**Acetolactate synthase catalytic subunit, mitochondrial (ILV2), Saccharomyces cerevisiae [P07342]**

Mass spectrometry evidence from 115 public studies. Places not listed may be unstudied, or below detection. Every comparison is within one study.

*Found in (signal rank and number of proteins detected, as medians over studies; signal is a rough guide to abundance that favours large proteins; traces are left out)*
  cultured cells  no. 250 of 2800 (96 studies, middle half 190 to 310)
  colonies  no. 380 of 2500 (1 study)
  yeast bread (Triticum aestivum with Saccharomyces cerevisiae)  no. 420 of 1400 (1 study)
  meiotic cells  no. 670 of 2600 (1 study)

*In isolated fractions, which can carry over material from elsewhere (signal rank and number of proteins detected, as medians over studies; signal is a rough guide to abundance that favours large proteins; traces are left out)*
  cultured cells, mitochondria  no. 29 of 2600 (7 studies, 18 to 79)
  cultured cells, 3,000 g pellet  no. 40 of 3900 (1 study)
  cultured cells, 1,000 g pellet  no. 85 of 3900 (1 study)
  cultured cells, nucleus  no. 110 of 3400 (2 studies)
  cultured cells, vacuolar membrane  no. 96 of 2600 (1 study)
  cultured cells, ribosomes  no. 94 of 1900 (1 study)
  cultured cells, 6,000 g pellet  no. 210 of 4000 (1 study)
  cultured cells, crude membranes  no. 230 of 3500 (1 study)
  cultured cells, soluble fraction  no. 220 of 2200 (4 studies, 200 to 260)
  cultured cells, insoluble fraction  no. 270 of 3000 (2 studies, 240 to 300)
  cultured cells, carbonate-washed membranes  no. 370 of 2900 (1 study)
  cultured cells, chromatin  no. 520 of 4300 (2 studies, 300 to 730)
  cultured cells, ER membranes, Rtn1 immunoisolation  no. 430 of 2300 (1 study)
  cultured cells, ER membranes, Elo3 immunoisolation  no. 520 of 2100 (1 study)

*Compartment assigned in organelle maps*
  mitochondrion  yeast cells

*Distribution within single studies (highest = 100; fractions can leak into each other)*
  fractions of cultured cells: 3,000 g pellet 100, 1,000 g pellet 75, 6,000 g pellet 21, 12,000 g pellet 1, down to cytosol 1

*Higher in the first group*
  Saccharomyces cerevisiae cells | 42 °C for 60 min vs 25 °C, Hsf1-depleted Msn2/4-deleted cells | 1.5× (n=3)
  Saccharomyces cerevisiae anchor-away strain cells | 42 °C for 30 min vs 25 °C, Hsf1-depleted Msn2/4-deleted cells | 1.7× (n=3)
  Saccharomyces cerevisiae W303-derived yeast cells | pho81 deletion vs wild type, both under phosphate starvation | 2× (n=3)
  Saccharomyces cerevisiae W303-derived yeast cells | atg13 pho81 double deletion vs wild type, both under phosphate starvation | 1.9× (n=3)

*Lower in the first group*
  wild-type Saccharomyces cerevisiae cells grown in SCD medium | tunicamycin (4 h) vs untreated | 1.7× (n=4)
  Saccharomyces cerevisiae bioethanol strain Ethanol Red grown in anaerobic glucose-limited chemostats | 12 °C vs 30 °C | 4.1× (n=3)
  Saccharomyces cerevisiae cells grown in synthetic complete glucose medium | ups1Δ vs wild type | 2.1× (n=4)
  sucrose gradient fractions of formaldehyde-crosslinked cytoplasmic extracts from Saccharomyces cerevisiae BY4741 cells | 0.45 mM H2O2 (15 min) vs untreated, monosome fraction | 2.9× (n=4)
  sucrose gradient fractions of formaldehyde-crosslinked cytoplasmic extracts from Saccharomyces cerevisiae BY4741 cells | 10 mM 3-AT (15 min) vs untreated, monosome fraction | 2.5× (n=4)
  clarified lysate of Saccharomyces cerevisiae BY4742 cells from log-phase culture | desiccated and rehydrated soluble fraction vs total lysate | 2.3× (n=3)
  whole-cell homogenate of Saccharomyces cerevisiae (strain SSY122) cells grown in SCD medium | 8 mM DTT (2 h) vs untreated | 1.7× (n=3)
  mitochondria isolated from Saccharomyces cerevisiae YPH499 cells | 37 °C vs 23 °C in wild type | 1.7× (n=4)

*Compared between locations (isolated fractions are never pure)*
  high-speed sedimentation fractions of cross-linked lysate of Saccharomyces cerevisiae cells expressing Myc-tagged Tpk3 | pellet vs supernatant fraction, unstressed | 4.6× lower (n=3)
  Saccharomyces cerevisiae cells expressing Elo3 bait grown in SCD complete medium | Elo3-isolated ER membranes vs whole cell lysate | 1.4× lower (n=3)

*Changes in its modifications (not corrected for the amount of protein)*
  S47 phosphorylation (P07342): Saccharomyces cerevisiae wild-type cells grown in synthetic dextrose complete medium | nitrogen starvation vs exponential growth, wild type | 2.1× lower (n=6)